# Arabidopsis thaliana Fumarylacetoacetase (FAH)

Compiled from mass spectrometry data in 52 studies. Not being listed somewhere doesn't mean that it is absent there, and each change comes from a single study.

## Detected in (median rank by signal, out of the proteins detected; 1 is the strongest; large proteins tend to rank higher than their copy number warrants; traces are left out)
seed: #780 of 7800 (1 study)
root: #1200 of 6600 (5 studies, 820 to 2600)
shoot: #1100 of 4400 (5 studies, 1100 to 1900)
leaf epidermis: #1000 of 3700 (1 study)
cultured cells: #1300 of 4700 (2 studies, 700 to 1900)
cell suspension culture: #1400 of 4800 (1 study)
leaf: #1200 of 3000 (9 studies, middle half 1200 to 1300)
seedling: #1500 of 4200 (18 studies, middle half 1200 to 1800)
rosette: #1600 of 3800 (3 studies, 1500 to 2600)
leaf epidermis (Arabidopsis thaliana with Fusarium graminearum): #1600 of 3600 (1 study)
seedling (Arabidopsis thaliana with Actinacidiphila bryophytorum): #1300 of 2400 (1 study)
mature pollen: #1700 of 3700 (1 study)
whole plant: #1900 of 4600 (5 studies, 1300 to 3500)
dry seed: #1500 of 2800 (1 study)
seedling (Arabidopsis thaliana with Actinacidiphila cocklensis): #1400 of 2400 (1 study)

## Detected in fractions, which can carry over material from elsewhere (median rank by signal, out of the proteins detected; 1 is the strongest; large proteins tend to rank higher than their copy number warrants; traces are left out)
hypocotyl, cytosol: #590 of 2900 (1 study)
leaf apoplast, apoplastic fluid (Arabidopsis thaliana with Albugo laibachii): #520 of 2000 (1 study)
leaf apoplast, apoplastic fluid: #530 of 1800 (1 study)
cell suspension culture, soluble fraction: #1300 of 6000 (1 study)
seed, monosomes: #1600 of 6300 (1 study)

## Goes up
Cvi-0 vs Col-0, imbibed seeds, monosomal fraction, in seeds of Arabidopsis thaliana accession Cvi-0 vs seeds of Arabidopsis thaliana accession Col-0: 3.1-fold (n=3)
var1-1 mutant vs wild type, under cold stress at 12 °C, in whole Arabidopsis thaliana plants: 1.6-fold (n=3)
nitrogen starvation vs control with nitrogen, in atg5 knockout, in Arabidopsis thaliana plants: 1.6-fold (n=4)
nitrogen starvation vs control with nitrogen, in atg7 knockout, in Arabidopsis thaliana plants: 1.8-fold (n=4)
nitrogen starvation vs control with nitrogen, in atg8 nine-gene mutant, in Arabidopsis thaliana plants: 1.6-fold (n=4)

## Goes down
phosphate vs phosphate-starved, in Arabidopsis thaliana suspension cell cultures: 1.9-fold (n=4)
cold (5 °C, 7 days) at low light vs 20 °C at standard light, both with dexamethasone, in leaves of hydroponically grown Arabidopsis thaliana plants carrying dexamethasone-inducible Agrobacterium ipt (DEX:IPT): 5.9-fold